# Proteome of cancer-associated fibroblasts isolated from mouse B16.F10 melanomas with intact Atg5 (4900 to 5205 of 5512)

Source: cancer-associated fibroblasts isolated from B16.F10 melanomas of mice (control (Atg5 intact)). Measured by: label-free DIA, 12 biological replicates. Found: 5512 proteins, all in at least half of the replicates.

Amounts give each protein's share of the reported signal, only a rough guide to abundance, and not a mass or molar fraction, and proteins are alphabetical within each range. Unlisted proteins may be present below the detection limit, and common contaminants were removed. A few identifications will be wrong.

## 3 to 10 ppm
* RIKEN cDNA A530032D15Rik gene (A530032D15Rik) [E9Q422]
* Phosphatidylcholine translocator ABCB4 (Abcb4/Abcb1b/Abcb1a) [P21440]
* 1-aminocyclopropane-1-carboxylate synthase-like protein 1 (Accs) [A2AIG8]
* Double-stranded RNA-specific adenosine deaminase (Adar) [Q99MU3]
* ATPase family gene 2 protein homolog B (Afg2b) [A0A7N9VSG0]
* UDP-N-acetylglucosamine transferase subunit ALG14 (Alg14) [Q9D081]
* Alpha-ketoglutarate-dependent dioxygenase alkB homolog 7, mitochondrial (Alkbh7) [Q9D6Z0]
* Activating molecule in BECN1-regulated autophagy protein 1 (Ambra1) [A2AH22]
* Ankyrin-repeat and fibronectin type III domain-containing 1 (Ankfn1) [A0A571BF63]
* Serine/threonine-protein phosphatase 6 regulatory ankyrin repeat subunit A (Ankrd28) [Q505D1]
* Amyloid-beta precursor protein (App) [P12023]
* Cotranscriptional regulator ARB2A (Arb2a) [Q3TNH5]
* Rho GTPase-activating protein 31 (Arhgap31) [A6X8Z5]
* AT-rich interactive domain-containing protein 4A (Arid4a) [F8VPQ2]
* Cyclic AMP-dependent transcription factor ATF-7 (Atf7) [Q8R0S1]
* Serine-protein kinase ATM (Atm) [Q62388]
* Ataxin-3 (Atxn3) [Q9CVD2]
* Aurora kinase B (Aurkb) [O70126]
* B-cell CLL/lymphoma 7 protein family member C (Bcl7c) [O08664]
* Polycomb complex protein BMI-1 (Bmi1) [P25916]
* Bromodomain-containing protein 7 (Brd7) [O88665]
* Bromodomain-containing protein 8 (Brd8) [Q8R3B7]
* BSD domain-containing protein 1 (Bsdc1) [Q80Y55]
* Coiled-coil domain-containing 180 (Ccdc180) [J3QNE4]
* Coiled-coil domain-containing protein 186 (Ccdc186) [Q8C9S4]
* Coiled-coil domain-containing protein 77 (Ccdc77) [Q9CZH8]
* Cyclin-T2 (Ccnt2) [Q7TQK0]
* ADP-ribosyl cyclase/cyclic ADP-ribose hydrolase 1 (Cd38) [P56528]
* Leukocyte surface antigen CD47 (Cd47) [Q61735]
* Cyclin-dependent kinase 8 (Cdk8/Cdk19) [Q8R3L8]
* Cyclin-dependent kinase inhibitor 1B (Cdkn1b) [P46414]
* Centromere protein C (Cenpc) [P49452]
* Centrosomal protein of 41 kDa (Cep41) [Q99NF3]
* Chromosome alignment-maintaining phosphoprotein 1 (Champ1) [Q8K327]
* Chondroitin sulfate synthase 2 (Chpf) [Q6IQX7]
* Hexosyltransferase (Chpf2) [Q3UU43]
* CLK4-associating serine/arginine rich protein (Clasrp) [Q8CFC7]
* Bis(monoacylglycero)phosphate synthase CLN5 (Cln5) [Q3UMW8]
* CCR4-NOT transcription complex subunit 8 (Cnot8) [Q9D8X5]
* Carboxypeptidase D (Cpd) [O89001]
* Copper homeostasis protein cutC homolog (Cutc) [Q9D8X1]
* Homeobox protein cut-like 1 (Cux1) [P53564]
* ATP-dependent RNA helicase DDX55 (Ddx55) [Q6ZPL9]
* DENN domain-containing protein 5A (Dennd5a) [Q6PAL8]
* Trans-1,2-dihydrobenzene-1,2-diol dehydrogenase (Dhdh) [Q9DBB8]
* Probable ATP-dependent RNA helicase DHX40 (Dhx40) [Q6PE54]
* DIS3-like exonuclease 1 (Dis3l) [Q8C0S1]
* Disks large-associated protein 4 (Dlgap4) [B1AZP2]
* DnaJ homolog subfamily C member 15 (Dnajc15) [Q78YY6]
* Dystrobrevin alpha (Dtna) [Q9D2N4]
* Dual specificity protein phosphatase 12 (Dusp12) [Q9D0T2]
* Epithelial cell-transforming sequence 2 oncogene-like (Ect2l) [A0A140LIP2]
* Egl nine homolog 1 (Egln1) [Q91YE3]
* Eukaryotic translation initiation factor 4E transporter (Eif4enif1) [Q9EST3]
* Histone acetyltransferase p300 (Ep300) [B2RWS6]
* Ephrin type-A receptor 6 (Epha6/Ephb1/Ephb2/…) [Q62413]
* Epidermal growth factor receptor substrate 15-like 1 (Eps15l1) [Q60902]
* 3'-5' exoribonuclease 1 (Eri1) [Q7TMF2]
* Exocyst complex component 6 (Exoc6) [Q8R313]
* Exostosin-like 3 (Extl3) [Q9WVL6]
* Fas apoptotic inhibitory molecule 1 (Faim) [Q9WUD8]
* Protein FAM3A (Fam3a) [Q9D8T0]
* Fanconi anemia group I protein homolog (Fanci) [Q8K368]
* F-box/LRR-repeat protein 20 (Fbxl20/Fbxl2) [Q9CZV8]
* Ferrochelatase, mitochondrial (Fech) [P22315]
* Filamin-A-interacting protein 1 (Filip1) [Q9CS72]
* Peptidyl-prolyl cis-trans isomerase FKBP14 (Fkbp14) [P59024]
* Forkhead box protein K2 (Foxk2) [Q3UCQ1]
* Plasma alpha-L-fucosidase (Fuca2) [Q99KR8]
* Frataxin, mitochondrial (Fxn) [O35943]
* GRB2-associated-binding protein 2 (Gab2) [Q9Z1S8]
* GRIP and coiled-coil domain-containing protein 2 (Gcc2) [Q8CHG3]
* FAD-linked sulfhydryl oxidase ALR (Gfer) [P56213]
* ADP-ribosylation factor-binding protein GGA2 (Gga2) [Q6P5E6]
* Gamma-glutamylaminecyclotransferase (Ggact) [Q923B0]
* D-glucuronyl C5-epimerase (Glce) [Q9EPS3]
* Glomulin (Glmn) [Q8BZM1]
* Golgin subfamily A member 1 (Golga1) [Q9CW79]
* Glycerol-3-phosphate acyltransferase 3 (Gpat3) [Q8C0N2]
* Protein GPR107 (Gpr107) [Q8BUV8]
* Integral membrane protein GPR180 (Gpr180) [Q8BPS4]
* Glutathione S-transferase A2 (Gsta2/Gsta1/Gsta3) [P10648]
* Glutathione S-transferase theta-1 (Gstt1) [Q64471]
* HAUS augmin-like complex, subunit 6 (Haus6) [Q6NV99]
* Histone deacetylase 4 (Hdac4) [Q6NZM9]
* HEAT repeat-containing protein 5A (Heatr5a) [Q5PRF0]
* Hexokinase HKDC1 (Hkdc1) [Q91W97]
* Inhibitor of Bruton tyrosine kinase (Ibtk) [Q6ZPR6]
* Intraflagellar transport protein 22 homolog (Ift22) [Q9DAI2]
* Intraflagellar transport protein 81 homolog (Ift81) [O35594]
* Inhibitor of growth protein 1 (Ing1) [Q9QXV3]
* Insulin receptor (Insr) [P15208]
* Integrator complex subunit 10 (Ints10) [Q8K2A7]
* Integrator complex subunit 11 (Ints11) [Q9CWS4]
* Integrator complex subunit 12 (Ints12) [Q9D168]
* Inositol hexakisphosphate kinase 1 (Ip6k1) [Q6PD10]
* Importin-13 (Ipo13) [Q8K0C1]
* Importin-8 (Ipo8) [Q7TMY7]
* Interferon regulatory factor 2-binding protein 1 (Irf2bp1) [Q8R3Y8]
* Iron-sulfur cluster assembly 1 homolog, mitochondrial (Isca1) [Q9D924]
* Junctional adhesion molecule C (Jam3) [Q9D8B7]
* Probable JmjC domain-containing histone demethylation protein 2C (Jmjd1c) [Q69ZK6]
* Jupiter microtubule associated homolog 1 (Jpt1) [P97825]
* KN motif and ankyrin repeat domains 1 (Kank1) [E9Q238]
* Potassium channel tetramerisation domain-containing 17 (Kctd17) [E0CYQ0]
* Lysine-specific demethylase 3B (Kdm3b) [Q6ZPY7]
* Lysine-specific demethylase 4B (Kdm4b) [Q91VY5]
* Lysine-specific demethylase 6A (Kdm6a) [O70546]
* Kinase D-interacting substrate 220 (Kidins220) [E9Q9B7]
* Kinesin-like protein KIF13A (Kif13a) [Q9EQW7]
* Kinesin-like protein KIF14 (Kif14) [L0N7N1]
* DNA/RNA-binding protein KIN17 (Kin) [Q8K339]
* Probable D-lactate dehydrogenase, mitochondrial (Ldhd) [Q7TNG8]
* Lipoyl synthase, mitochondrial (Lias) [Q99M04]
* Lysophosphatidylcholine acyltransferase 1 (Lpcat1) [Q3TFD2]
* Leucine-rich repeat-containing protein 41 (Lrrc41) [Q8K1C9]
* Leucine-rich repeat and WD repeat-containing protein 1 (LRWD1) [Q8BUI3]
* U7 snRNA-associated Sm-like protein LSm11 (Lsm11) [Q8BUV6]
* Lymphocyte antigen 75 (Ly75) [Q60767]
* Tyrosine-protein kinase Lyn (Lyn) [P25911]
* Leucine zipper putative tumor suppressor 2 (Lzts2) [Q91YU6]
* Macoilin (Maco1) [Q7TQE6]
* Mitotic spindle assembly checkpoint protein MAD1 (Mad1l1) [Q9WTX8]
* MAGE family member D2 (Maged2) [Q9ER67]
* Mitogen-activated protein kinase kinase kinase 4 (Map3k4) [O08648]
* Mitogen-activated protein kinase kinase kinase kinase 3 (Map4k3) [Q99JP0]
* MAP kinase-activated protein kinase 3 (Mapkapk3) [Q3UMW7]
* Mini-chromosome maintenance complex-binding protein (Mcmbp) [Q8R3C0]
* Mediator of RNA polymerase II transcription subunit 23 (Med23) [Q80YQ2]
* Mediator of RNA polymerase II transcription subunit 24 (Med24) [Q99K74]
* Mediator of RNA polymerase II transcription subunit 27 (Med27) [Q9DB40]
* Mitofusin-1 (Mfn1) [Q811U4]
* Alpha-1,3-mannosyl-glycoprotein 4-beta-N-acetylglucosaminyltransferase B (Mgat4b) [Q812F8]
* Glutathione S-transferase 3, mitochondrial (Mgst3) [Q9CPU4]
* Multiple inositol polyphosphate phosphatase 1 (Minpp1) [Q9Z2L6]
* Mitochondrial intermediate peptidase (Mipep) [A6H611]
* Mortality factor 4-like protein 1 (Morf4l1) [P60762]
* Mortality factor 4-like protein 2 (Morf4l2) [Q9R0Q4]
* Mannose-P-dolichol utilization defect 1 protein (Mpdu1) [Q9R0Q9]
* Mitochondrial inner membrane protein Mpv17 (Mpv17) [P19258]
* rRNA methyltransferase 3, mitochondrial (Mrm3) [Q5ND52]
* Large ribosomal subunit protein mL43 (Mrpl43) [Q99N89]
* Small ribosomal subunit protein bS18m (Mrps18c) [Q8R2L5]
* Phosphatidylinositol-3,5-bisphosphate 3-phosphatase MTMR6 (Mtmr6) [Q8VE11]
* Multivesicular body subunit 12A (Mvb12a) [Q78HU3]
* N-alpha-acetyltransferase 16, NatA auxiliary subunit (Naa16) [Q9DBB4]
* N-alpha-acetyltransferase 38, NatC auxiliary subunit (Naa38) [Q9D2U5]
* Nucleus accumbens-associated protein 1 (Nacc1) [Q7TSZ8]
* Arylamine N-acetyltransferase 2 (Nat2) [P50295]
* Neurocalcin-delta (Ncald/Hpcal1/Hpca) [Q91X97]
* NADH dehydrogenase [ubiquinone] 1 alpha subcomplex subunit 3 (Ndufa3) [Q9CQ91]
* NADH dehydrogenase [ubiquinone] 1 alpha subcomplex assembly factor 4 (Ndufaf4) [Q9D1H6]
* Arginine-hydroxylase NDUFAF5, mitochondrial (Ndufaf5) [A2APY7]
* NADH dehydrogenase [ubiquinone] 1 alpha subcomplex assembly factor 8 (Ndufaf8) [A2AMZ4]
* NADH dehydrogenase [ubiquinone] iron-sulfur protein 8, mitochondrial (Ndufs8) [Q8K3J1]
* Protein NEDD1 (Nedd1) [P33215]
* Nuclear envelope integral membrane protein 1 (Nemp1) [Q6ZQE4]
* Nuclear factor 1 B-type (Nfib) [P97863]
* Peptide-N(4)-(N-acetyl-beta-glucosaminyl)asparagine amidase (Ngly1) [Q9JI78]
* Magnesium transporter NIPA1 (Nipa1) [Q8BHK1]
* NLR family member X1 (Nlrx1) [Q3TL44]
* Nucleolar MIF4G domain-containing protein 1 (Nom1) [Q3UFM5]
* Nephrocystin-1 (Nphp1) [Q9QY53]
* Nuclear receptor subfamily 2 group C member 1 (Nr2c1/Nr2c2) [Q505F1]
* Nuclear speckle splicing regulatory protein 1 (Nsrp1) [Q5NCR9]
* tRNA (cytosine(72)-C(5))-methyltransferase NSUN6 (Nsun6) [Q7TS68]
* Iron-sulfur cluster transfer protein NUBPL (Nubpl) [Q9CWD8]
* U8 snoRNA-decapping enzyme (Nudt16) [Q6P3D0]
* Nucleoredoxin (Nxn) [P97346]
* Optineurin (Optn) [Q8K3K8]
* Protein OS-9 (Os9) [Q8K2C7]
* Osteopetrosis-associated transmembrane protein 1 (Ostm1) [Q8BGT0]
* Pantothenate kinase 1 (Pank1) [Q8K4K6]
* Protein-L-isoaspartate O-methyltransferase domain-containing protein 1 (Pcmtd1) [P59913]
* Protein-L-isoaspartate O-methyltransferase domain-containing protein 2 (Pcmtd2) [Q8BHD8]
* Programmed cell death protein 2 (Pdcd2) [P46718]
* Peroxisomal ATPase PEX1 (Pex1) [Q5BL07]
* Peroxisomal membrane protein PEX13 (Pex13) [Q9D0K1]
* Peroxisomal biogenesis factor 19 (Pex19) [Q8VCI5]
* 6-phosphofructo-2-kinase/fructose-2,6-bisphosphatase 2 (Pfkfb2) [P70265]
* PHD finger protein 10 (Phf10) [Q9D8M7]
* Pleckstrin homology-like domain family B member 2 (Phldb2) [Q8K1N2]
* Phosphatidylinositol 4,5-bisphosphate 3-kinase catalytic subunit alpha isoform (Pik3ca) [P42337]
* Phosphatidylinositol 5-phosphate 4-kinase type-2 beta (Pip4k2b) [Q80XI4]
* Serine/threonine-protein kinase N1 (Pkn1) [P70268]
* Ribonuclease P/MRP protein subunit POP5 (Pop5) [Q9DB28]
* POU domain, class 2, transcription factor 1 (Pou2f1) [P25425]
* Protein arginine N-methyltransferase 6 (Prmt6) [Q6NZB1]
* Pre-mRNA-splicing factor 18 (Prpf18) [Q8BM39]
* Proline-rich protein 12 (Prr12) [E9PYL2]
* 26S proteasome non-ATPase regulatory subunit 10 (Psmd10) [Q9Z2X2]
* Receptor-type tyrosine-protein phosphatase eta (Ptprj) [Q64455]
* tRNA pseudouridine(38/39) synthase (Pus3) [Q9JI38]
* UPF0711 protein C18orf21 homolog (Q5XFZ0)
* Ashwin (Q922M7)
* KH domain-containing RNA-binding protein QKI (Qki) [Q9QYS9]
* R3H domain-containing 1 (R3hdm1) [E9Q9Q2]
* E3 ubiquitin-protein ligase RAD18 (Rad18) [Q9QXK2]
* Ral GTPase-activating protein subunit alpha-1 (Ralgapa1) [Q6GYP7]
* Ral GTPase-activating protein subunit alpha-2 (Ralgapa2) [A3KGS3]
* Rap guanine nucleotide exchange factor (GEF) 6 (Rapgef6) [Q5NCJ1]
* RAS protein activator-like 2 (Rasal2) [E9PW37]
* RNA-binding protein 12B-A (Rbm12b1/Rbm12b2) [Q80YR9]
* RNA-binding protein 45 (Rbm45) [Q8BHN5]
* RNA-binding motif protein, Y chromosome (Rbmy/Rbmyf9) [O35698]
* DNA-binding protein Rfx5 (Rfx5) [Q9JL61]
* Regulator of G-protein signaling 10 (Rgs10) [Q9CQE5]
* Rho-related GTP-binding protein RhoQ (Rhoq) [Q8R527]
* E3 ubiquitin-protein ligase RLIM (Rlim) [Q9WTV7]
* E3 ubiquitin ligase Rnf121 (Rnf121) [Q8R1Z9]
* E3 ubiquitin-protein ligase RNF14 (Rnf14) [Q9JI90]
* Putative RNA polymerase II subunit B1 CTD phosphatase Rpap2 (Rpap2) [Q8VC34]
* Ribonucleoside-diphosphate reductase large subunit (Rrm1) [P07742]
* Ribonucleoside-diphosphate reductase subunit M2 (Rrm2) [P11157]
* Protein RUFY3 (Rufy3) [Q9D394]
* Protein Smaug homolog 1 (Samd4a) [Q8CBY1]
* Store-operated calcium entry-associated regulatory factor (Saraf) [Q8R3Q0]
* Myotubularin-related protein 5 (Sbf1) [Q6ZPE2]
* Scavenger receptor class B member 1 (Scarb1) [Q61009]
* Secretion-regulating guanine nucleotide exchange factor (Sergef) [Q80YD6]
* Sideroflexin-5 (Sfxn5) [Q925N0]
* Heparan N-sulfatase (Sgsh) [Q9EQ08]
* SID1 transmembrane family member 2 (Sidt2) [Q8CIF6]
* Sigma non-opioid intracellular receptor 1 (Sigmar1) [O55242]
* Signal-induced proliferation-associated 1-like protein 1 (Sipa1l1) [Q8C0T5]
* Signal-induced proliferation-associated 1-like protein 2 (Sipa1l2/Sipa1l1/Sipa1l3) [Q80TE4]
* Sodium-dependent phosphate transporter 2 (Slc20a2) [Q80UP8]
* Mitochondrial basic amino acids transporter (Slc25a29) [Q8BL03]
* Solute carrier family 2, facilitated glucose transporter member 4 (Slc2a4) [P14142]
* Zinc transporter 6 (Slc30a6) [Q8BJM5]
* Sodium-coupled neutral amino acid transporter 7 (Slc38a7) [Q8BWH0]
* Neutral amino acid transporter 9 (Slc38a9) [Q8BGD6]
* Zinc transporter ZIP6 (Slc39a6) [Q8C145]
* Choline transporter-like protein 1 (Slc44a1) [Q6X893]
* Anion exchange protein 3 (Slc4a3/Slc4a2) [P16283]
* Sodium bicarbonate cotransporter 3 (Slc4a7) [Q8BTY2]
* Y+L amino acid transporter 2 (Slc7a6) [Q8BGK6]
* Pre-mRNA-splicing factor SLU7 (Slu7) [Q8BHJ9]
* Mothers against decapentaplegic homolog 2 (Smad2) [Q62432]
* SWI/SNF-related matrix-associated actin-dependent regulator of chromatin subfamily A-like protein 1 (Smarcal1) [Q8BJL0]
* Snurportin-1 (Snupn) [Q80W37]
* Son of sevenless homolog 1 (Sos1) [Q62245]
* Transcription factor SOX-6 (Sox6) [P40645]
* Transcription factor Sp2 (Sp2) [Q9D2H6]
* Kinetochore protein Spc25 (Spc25) [Q3UA16]
* Msx2-interacting protein (Spen) [Q62504]
* Beta-galactoside alpha-2,6-sialyltransferase 1 (St6gal1) [Q64685]
* Double-stranded RNA-binding protein Staufen homolog 2 (Stau2) [Q8CJ67]
* Syntaxin-16 (Stx16) [Q8BVI5]
* Small ubiquitin-related modifier 3 (Sumo3) [Q9Z172]
* Synaptogyrin-1 (Syngr1) [O55100]
* Synergin gamma (Synrg) [Q5SV85]
* Transforming acidic coiled-coil-containing protein 1 (Tacc1) [Q6Y685]
* Transgelin-2 (Tagln2) [Q9WVA4]
* TBC1 domain family member 22A (Tbc1d22a) [Q8R5A6]
* TBC1 domain family, member 22B (Tbc1d22b) [Q80VE5]
* TBC1 domain family member 5 (Tbc1d5) [Q80XQ2]
* Tudor domain-containing protein 7 (Tdrd7) [Q8K1H1]
* Transforming growth factor-beta receptor-associated protein 1 (Tgfbrap1) [Q3UR70]
* Protein kish-A (Tmem167a) [Q9CR64]
* Transmembrane protein 176B (Tmem176b) [Q9R1Q6]
* Transmembrane protein 177 (Tmem177) [Q8BPE4]
* Transmembrane protein 222 (Tmem222) [Q8BVA2]
* Target of EGR1 protein 1 (Toe1) [Q9D2E2]
* Mitochondrial import receptor subunit TOM40B (Tomm40l) [Q9CZR3]
* Two pore calcium channel protein 1 (Tpcn1) [Q9EQJ0]
* Thiamine pyrophosphokinase 1 (Tpk1) [Q9R0M5]
* Taperin (Tprn) [A2AI08]
* Trafficking protein particle complex subunit 9 (Trappc9) [Q3U0M1]
* Transcription intermediary factor 1-alpha (Trim24) [Q64127]
* Tetraspanin-14 (Tspan14) [Q8QZY6]
* Tetraspanin-6 (Tspan6) [O70401]
* Non-receptor tyrosine-protein kinase TYK2 (Tyk2) [Q9R117]
* Ubiquitin-conjugating enzyme E2 D2 (Ube2d2) [P62838]
* Ubiquitin-conjugating enzyme E2 S (Ube2s) [Q921J4]
* Ubiquitin-like protein 3 (Ubl3) [Q9Z2M6]
* Ubiquitin-like protein 4A (Ubl4a) [P21126]
* Putative E3 ubiquitin-protein ligase UBR7 (Ubr7) [Q8BU04]
* Ceramide glucosyltransferase (Ugcg) [O88693]
* Protein unc-119 homolog A (Unc119) [Q9Z2R6]
* Protein unc-93 homolog B1 (Unc93b1) [Q8VCW4]
* Ubiquitin carboxyl-terminal hydrolase 40 (Usp40) [Q8BWR4]
* Ubiquitin carboxyl-terminal hydrolase 48 (Usp48) [Q3V0C5]
* Vomeronasal 2, receptor 83 (Vmn2r81) [Q80Z09]
* WW domain-binding protein 4 (Wbp4) [Q61048]
* GATOR2 complex protein WDR24 (Wdr24) [Q8CFJ9]
* WD repeat-containing protein 35 (Wdr35) [Q8BND3]
* WD repeat-containing protein 44 (Wdr44) [Q6NVE8]
* GATOR2 complex protein WDR59 (Wdr59) [Q8C0M0]
* ATPase WRNIP1 (Wrnip1) [Q91XU0]
* WW domain-containing oxidoreductase (Wwox) [Q91WL8]
* DNA repair protein complementing XP-C cells homolog (Xpc) [P51612]
* Zinc finger CCHC-type and RNA-binding motif-containing protein 1 (Zcrb1) [Q9CZ96]
* Palmitoyltransferase ZDHHC20 (Zdhhc20) [Q5Y5T1]
* Palmitoyltransferase ZDHHC6 (Zdhhc6) [Q9CPV7]
* AN1-type zinc finger protein 1 (Zfand1) [Q8BFR6]
* Zinc finger TRAF-type-containing protein 1 (Zftraf1) [P0DW87]
* Zinc finger FYVE domain-containing protein (Zfyve9) [A2A8R0]
* Zinc fingers and homeoboxes protein 2 (Zhx2) [Q8C0C0]
* Zinc finger protein 148 (Znf148) [Q61624]
* Zinc finger protein 219 (Znf219) [Q6IQX8]
* Zinc finger protein 280C (Znf280c) [Q6P3Y5]
* Zinc finger protein 583 (Znf583) [Q3V080]
* Zinc finger protein 668 (Znf668) [Q8K2R5]
* Zinc finger protein 787 (Znf787) [Q8BIF9]
* Zinc finger and SCAN domain-containing protein 21 (Zscan21) [Q07231]